== Bos taurus HMCN1 Hemicentin 1 [E1BE11] ==

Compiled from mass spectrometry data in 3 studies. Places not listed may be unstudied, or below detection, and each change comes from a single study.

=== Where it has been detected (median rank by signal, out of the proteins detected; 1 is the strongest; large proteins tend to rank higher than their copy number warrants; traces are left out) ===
skeletal muscle  rank 80 of 220 (1 study)
vitreous humor  rank 770 of 1200 (1 study)
testis  rank 2000 of 4400 (1 study)